**Proteins in whole homogenate of postmortem human frontal cortex from control donors (rows 1–237 of 6876)**

This is total protein from homogenized postmortem frontal cortex of donors without neurodegenerative disease. It serves as the unfractionated comparison for synaptosome preparations from the same brain region in a study of C9ORF72-linked frontotemporal dementia.

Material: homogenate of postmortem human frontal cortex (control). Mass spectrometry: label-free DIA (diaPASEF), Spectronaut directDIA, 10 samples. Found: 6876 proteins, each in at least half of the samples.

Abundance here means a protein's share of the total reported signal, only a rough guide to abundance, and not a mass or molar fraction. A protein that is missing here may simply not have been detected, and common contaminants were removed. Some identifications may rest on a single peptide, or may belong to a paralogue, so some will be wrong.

GAPDH (Glyceraldehyde-3-phosphate dehydrogenase): 17000 ppm; HBB (Hemoglobin subunit beta): 15000 ppm; DPYSL2 (Dihydropyrimidinase-related protein 2): 14000 ppm; PKM (Pyruvate kinase PKM): 14000 ppm; ACTB (Actin, cytoplasmic 1): 13000 ppm; MDH1 (Malate dehydrogenase, cytoplasmic): 10000 ppm; HBA1 (Hemoglobin subunit alpha): 9500 ppm; PGK1 (Phosphoglycerate kinase 1): 8900 ppm; MDH2 (Malate dehydrogenase, mitochondrial): 8800 ppm.
GFAP (Glial fibrillary acidic protein): 8700 ppm; TPI1 (Triosephosphate isomerase): 8600 ppm; HSPA1A/HSPA1B (Heat shock 70 kDa protein 1A): 8500 ppm; LDHA (L-lactate dehydrogenase A chain): 8400 ppm; ALDOA (Fructose-bisphosphate aldolase A): 7600 ppm; ENO1 (Alpha-enolase): 7400 ppm; MBP (Myelin basic protein): 7200 ppm; TUBA1B (Tubulin alpha-1B chain): 6700 ppm; STXBP1 (Syntaxin-binding protein 1): 6400 ppm.
SYN1 (Synapsin-1): 6000 ppm; LDHB (L-lactate dehydrogenase B chain): 5600 ppm; ALB (Albumin): 5200 ppm; ATP5F1A (ATP synthase F(1) complex subunit alpha, mitochondrial): 4700 ppm; GLUD1 (Glutamate dehydrogenase 1, mitochondrial): 4600 ppm; NEFL (Neurofilament light polypeptide): 4600 ppm; PEBP1 (Phosphatidylethanolamine-binding protein 1): 4600 ppm; ACO2 (Aconitate hydratase, mitochondrial): 4500 ppm; ENO2 (Gamma-enolase): 4400 ppm.
TPPP (Tubulin polymerization-promoting protein): 4300 ppm; CKB (Creatine kinase B-type): 4300 ppm; HSPA8 (Heat shock cognate 71 kDa protein): 4200 ppm; GOT2 (Aspartate aminotransferase, mitochondrial): 4100 ppm; YWHAZ (14-3-3 protein zeta/delta): 4100 ppm; GDI1 (Rab GDP dissociation inhibitor alpha): 3900 ppm; GPI (Glucose-6-phosphate isomerase): 3800 ppm; GNB2 (Guanine nucleotide-binding protein G(I)/G(S)/G(T) subunit beta-2): 3800 ppm; NEFM (Neurofilament medium polypeptide): 3800 ppm.
PPIA (Peptidyl-prolyl cis-trans isomerase A): 3800 ppm; TUBB4B (Tubulin beta-4B chain): 3700 ppm; YWHAB (14-3-3 protein beta/alpha): 3700 ppm; CS (Citrate synthase, mitochondrial): 3700 ppm; HSPA2 (Heat shock-related 70 kDa protein 2): 3600 ppm; CFL1 (Cofilin-1): 3600 ppm; GNAO1 (Guanine nucleotide-binding protein G(o) subunit alpha): 3600 ppm; PLP1 (Myelin proteolipid protein): 3500 ppm; GLUL (Glutamine synthetase): 3500 ppm.
PRDX1 (Peroxiredoxin-1): 3500 ppm; H1-4 (Histone H1.4): 3500 ppm; CFL2 (Cofilin-2): 3500 ppm; ATP1A1 (Sodium/potassium-transporting ATPase subunit alpha-1): 3300 ppm; YWHAG (14-3-3 protein gamma): 3300 ppm; MAPT (Microtubule-associated protein tau): 3300 ppm; ENO3 (Beta-enolase): 3200 ppm; SHROOM3 (Protein Shroom3): 3100 ppm; GDI2 (Rab GDP dissociation inhibitor beta): 3100 ppm.
PACSIN1 (Protein kinase C and casein kinase substrate in neurons protein 1): 3100 ppm; GOT1 (Aspartate aminotransferase, cytoplasmic): 3000 ppm; ARF1 (ADP-ribosylation factor 1): 2900 ppm; VIM (Vimentin): 2900 ppm; HSP90AB1 (Heat shock protein HSP 90-beta): 2900 ppm; CKMT1A (Creatine kinase U-type, mitochondrial): 2800 ppm; ALDOC (Fructose-bisphosphate aldolase C): 2800 ppm; QDPR (Dihydropteridine reductase): 2800 ppm; CRMP1 (Dihydropyrimidinase-related protein 1): 2800 ppm.
ASPDH (Aspartate dehydrogenase domain-containing protein): 2700 ppm, seen in 7 of 10; GNB1 (Guanine nucleotide-binding protein G(I)/G(S)/G(T) subunit beta-1): 2700 ppm; INA (Alpha-internexin): 2700 ppm; PRDX6 (Peroxiredoxin-6): 2700 ppm; TUBB3 (Tubulin beta-3 chain): 2600 ppm; UCHL1 (Ubiquitin carboxyl-terminal hydrolase isozyme L1): 2600 ppm; PPP3CA (Protein phosphatase 3 catalytic subunit alpha): 2600 ppm; PGAM1 (Phosphoglycerate mutase 1): 2500 ppm; DDAH1 (N(G),N(G)-dimethylarginine dimethylaminohydrolase 1): 2400 ppm.
CBR1 (Carbonyl reductase [NADPH] 1): 2400 ppm; TUBB1 (Tubulin beta-1 chain): 2400 ppm; CLTC (Clathrin heavy chain 1): 2400 ppm; CYCS (Cytochrome c): 2300 ppm; ATP5F1B (ATP synthase F(1) complex subunit beta, mitochondrial): 2300 ppm; SPTBN1 (Spectrin beta chain, non-erythrocytic 1): 2300 ppm; SEPTIN7 (Septin-7): 2300 ppm; HK1 (Hexokinase-1): 2300 ppm; RAB3A (Ras-related protein Rab-3A): 2300 ppm.
CSRP1 (Cysteine and glycine-rich protein 1): 2200 ppm; DPYSL3 (Dihydropyrimidinase-related protein 3): 2200 ppm; GNAI2 (Guanine nucleotide-binding protein G(i) subunit alpha-2): 2200 ppm; NFASC (Neurofascin): 2100 ppm; TUBB2A (Tubulin beta-2A chain): 2100 ppm; ATP1B1 (Sodium/potassium-transporting ATPase subunit beta-1): 2100 ppm; HSP90AA1 (Heat shock protein HSP 90-alpha): 2000 ppm; PFN2 (Profilin-2): 2000 ppm; CALM1/CALM2/CALM3 (Calmodulin-1): 2000 ppm.
MAP6 (Microtubule-associated protein 6): 2000 ppm; SYT1 (Synaptotagmin-1): 2000 ppm; TUBA4A (Tubulin alpha-4A chain): 1900 ppm; YWHAE (14-3-3 protein epsilon): 1900 ppm; FSCN1 (Fascin): 1900 ppm; EEF1A1 (Elongation factor 1-alpha 1): 1900 ppm; TNR (Tenascin-R): 1900 ppm; HSPD1 (60 kDa heat shock protein, mitochondrial): 1900 ppm; GPM6A (Neuronal membrane glycoprotein M6-a): 1900 ppm.
DNM1 (Dynamin-1): 1900 ppm; SNAP91 (Clathrin coat assembly protein AP180): 1900 ppm; SH3GL1 (Endophilin-A2): 1800 ppm; MUCL1 (Mucin-like protein 1): 1800 ppm; RAC1 (Ras-related C3 botulinum toxin substrate 1): 1800 ppm; ALDH6A1 (Methylmalonate-semialdehyde/malonate-semialdehyde dehydrogenase [acylating], mitochondrial): 1700 ppm; TKT (Transketolase): 1700 ppm; ALDH5A1 (Succinate-semialdehyde dehydrogenase, mitochondrial): 1700 ppm; RAN (GTP-binding nuclear protein Ran): 1700 ppm.
VSNL1 (Visinin-like protein 1): 1700 ppm; IGHG1 (Immunoglobulin heavy constant gamma 1): 1700 ppm; HSPA9 (Stress-70 protein, mitochondrial): 1700 ppm; SNCA (Alpha-synuclein): 1600 ppm; ATP5PO (ATP synthase peripheral stalk subunit OSCP, mitochondrial): 1600 ppm; CNDP2 (Cytosolic non-specific dipeptidase): 1600 ppm; CA1 (Carbonic anhydrase 1): 1600 ppm; ATP6V1G2 (V-type proton ATPase subunit G 2): 1600 ppm; MIF (Macrophage migration inhibitory factor): 1600 ppm.
ATP6V1E1 (V-type proton ATPase subunit E 1): 1600 ppm; MAPRE3 (Microtubule-associated protein RP/EB family member 3): 1600 ppm; ACTG1 (Actin, cytoplasmic 2): 1500 ppm; CTSD (Cathepsin D): 1500 ppm; RPS27A (Ubiquitin-ribosomal protein eS31 fusion protein): 1500 ppm; VCAN (Versican core protein): 1500 ppm; AP2A1 (AP-2 complex subunit alpha-1): 1500 ppm; SEPTIN5 (Septin-5): 1500 ppm; AMPH (Amphiphysin): 1400 ppm.
HAPLN2 (Hyaluronan and proteoglycan link protein 2): 1400 ppm; ALDH2 (Aldehyde dehydrogenase, mitochondrial): 1400 ppm; CNTN1 (Contactin-1): 1400 ppm; NME2 (Nucleoside diphosphate kinase B): 1400 ppm; SPTAN1 (Spectrin alpha chain, non-erythrocytic 1): 1400 ppm; PARK7 (Parkinson disease protein 7): 1400 ppm; CORO1A (Coronin-1A): 1400 ppm; ADD2 (Beta-adducin): 1400 ppm; PFN1 (Profilin-1): 1400 ppm.
TMOD2 (Tropomodulin-2): 1400 ppm; GSN (Gelsolin): 1400 ppm; PDHA1 (Pyruvate dehydrogenase E1 component subunit alpha, somatic form, mitochondrial): 1400 ppm; SEPTIN11 (Septin-11): 1400 ppm; RDX (Radixin): 1400 ppm; IGSF8 (Immunoglobulin superfamily member 8): 1300 ppm; UBA1 (Ubiquitin-like modifier-activating enzyme 1): 1300 ppm; H2BC4 (Histone H2B type 1-C/E/F/G/I): 1300 ppm; ATP1A3 (Sodium/potassium-transporting ATPase subunit alpha-3): 1300 ppm.
HSPE1 (10 kDa heat shock protein, mitochondrial): 1300 ppm; GSTP1 (Glutathione S-transferase P): 1300 ppm; AK1 (Adenylate kinase isoenzyme 1): 1300 ppm; MAP1B (Microtubule-associated protein 1B): 1300 ppm; HBD (Hemoglobin subunit delta): 1300 ppm; PRDX2 (Peroxiredoxin-2): 1300 ppm; STX1B (Syntaxin-1B): 1300 ppm; ATP5F1E (ATP synthase F(1) complex subunit epsilon, mitochondrial): 1300 ppm; ETFB (Electron transfer flavoprotein subunit beta): 1300 ppm.
THY1 (Thy-1 membrane glycoprotein): 1300 ppm; ATP6V1B2 (V-type proton ATPase subunit B, brain isoform): 1300 ppm; AP2M1 (AP-2 complex subunit mu): 1300 ppm; DLD (Dihydrolipoyl dehydrogenase, mitochondrial): 1300 ppm; PFKM (ATP-dependent 6-phosphofructokinase, muscle type): 1300 ppm; PYGB (Glycogen phosphorylase, brain form): 1300 ppm; PURA (Transcriptional activator protein Pur-alpha): 1200 ppm; MAP1LC3A (Microtubule-associated protein 1 light chain 3 alpha): 1200 ppm; ALDH9A1 (4-trimethylaminobutyraldehyde dehydrogenase): 1200 ppm.
SYN2 (Synapsin-2): 1200 ppm; AP2A2 (AP-2 complex subunit alpha-2): 1200 ppm; ARHGDIA (Rho GDP-dissociation inhibitor 1): 1200 ppm; EPB41L3 (Band 4.1-like protein 3): 1200 ppm; YWHAH (14-3-3 protein eta): 1200 ppm; AP1B1 (AP-1 complex subunit beta-1): 1200 ppm; PDIA3 (Protein disulfide-isomerase A3): 1100 ppm; MAP2 (Microtubule-associated protein 2): 1100 ppm; ATP6V1A (V-type proton ATPase catalytic subunit A): 1100 ppm.
ALDH4A1 (Delta-1-pyrroline-5-carboxylate dehydrogenase, mitochondrial): 1100 ppm; ATP6V1C1 (V-type proton ATPase subunit C 1): 1100 ppm; TPPP3 (Tubulin polymerization-promoting protein family member 3): 1100 ppm; GAP43 (Neuromodulin): 1100 ppm; DNM3 (Dynamin-3): 1100 ppm; ACAT1 (Acetyl-CoA acetyltransferase, mitochondrial): 1100 ppm; VAMP2 (Vesicle-associated membrane protein 2): 1100 ppm; ACOT13 (Acyl-coenzyme A thioesterase 13): 1100 ppm; SH3GL2 (Endophilin-A1): 1100 ppm.
HNRNPA2B1 (Heterogeneous nuclear ribonucleoproteins A2/B1): 1100 ppm; FABP3 (Fatty acid-binding protein, heart): 1100 ppm; ARPC4 (Actin-related protein 2/3 complex subunit 4): 1100 ppm; FABP5 (Fatty acid-binding protein 5): 1100 ppm; CNP (2',3'-cyclic-nucleotide 3'-phosphodiesterase): 1100 ppm; HPRT1 (Hypoxanthine-guanine phosphoribosyltransferase): 1100 ppm; GSTM2 (Glutathione S-transferase Mu 2): 1100 ppm; CRYM (Ketimine reductase mu-crystallin): 1100 ppm; PSAT1 (Phosphoserine aminotransferase): 1100 ppm.
PRDX5 (Peroxiredoxin-5, mitochondrial): 1100 ppm; AP2B1 (AP-2 complex subunit beta): 1100 ppm; GSTO1 (Glutathione S-transferase omega-1): 1100 ppm; CLTCL1 (Clathrin heavy chain 2): 1100 ppm; YWHAQ (14-3-3 protein theta): 1000 ppm; LANCL1 (Glutathione S-transferase LANCL1): 1000 ppm; H2AC11/H2AC20/H2AC18/… (Histone H2A type 1): 1000 ppm; NCAN (Neurocan core protein): 1000 ppm; SNAP25 (Synaptosomal-associated protein 25): 1000 ppm.
NCAM1 (Neural cell adhesion molecule 1): 1000 ppm; DSTN (Destrin): 980 ppm; PGM1 (Phosphoglucomutase-1): 980 ppm; PDXP (Chronophin): 980 ppm; PHYHIPL (Phytanoyl-CoA hydroxylase-interacting protein-like): 980 ppm; FH (Fumarate hydratase, mitochondrial): 960 ppm; TF (Serotransferrin): 950 ppm; NIPSNAP1 (Protein NipSnap homolog 1): 940 ppm; SEPTIN3 (Neuronal-specific septin-3): 920 ppm.
IGHG2 (Immunoglobulin heavy constant gamma 2): 920 ppm; OXCT1 (Succinyl-CoA:3-ketoacid coenzyme A transferase 1, mitochondrial): 920 ppm; PGD (6-phosphogluconate dehydrogenase, decarboxylating): 920 ppm; HSPA4 (Heat shock 70 kDa protein 4): 910 ppm; PTPRZ1 (Receptor-type tyrosine-protein phosphatase zeta): 900 ppm; VCP (Transitional endoplasmic reticulum ATPase): 900 ppm; RTN1 (Reticulon-1): 900 ppm; BCAN (Brevican core protein): 900 ppm; TALDO1 (Transaldolase): 900 ppm.
UBE2V1 (Ubiquitin-conjugating enzyme E2 variant 1): 890 ppm; HAPLN1 (Hyaluronan and proteoglycan link protein 1): 890 ppm; MAP1A (Microtubule-associated protein 1A): 880 ppm; PTGDS (Prostaglandin-H2 D-isomerase): 880 ppm; SNCB (Beta-synuclein): 880 ppm; ANXA2 (Annexin A2): 880 ppm; PACSIN2 (Protein kinase C and casein kinase substrate in neurons protein 2): 880 ppm; MAPK1 (Mitogen-activated protein kinase 1): 870 ppm; SYP (Synaptophysin): 870 ppm.
RAB7A (Ras-related protein Rab-7a): 870 ppm; STX1A (Syntaxin-1A): 870 ppm; ACTN1 (Alpha-actinin-1): 870 ppm; IDH2 (Isocitrate dehydrogenase [NADP], mitochondrial): 860 ppm; NCDN (Neurochondrin): 860 ppm; OXR1 (Oxidation resistance protein 1): 850 ppm; ABAT (4-aminobutyrate aminotransferase, mitochondrial): 850 ppm; SYNJ1 (Synaptojanin-1): 840 ppm; SNCG (Gamma-synuclein): 840 ppm.
RHOC (Rho-related GTP-binding protein RhoC): 840 ppm; MOV10 (Helicase MOV-10): 830 ppm; ACOT7 (Cytosolic acyl coenzyme A thioester hydrolase): 830 ppm.

Glycolytic enzymes such as GAPDH, pyruvate kinase, aldolase and triosephosphate isomerase rank high, together with neuronal proteins such as neurofilament light and medium chains, the astrocyte markers GFAP and glutamine synthetase, and myelin basic protein. Hemoglobin and albumin come from blood in the postmortem tissue.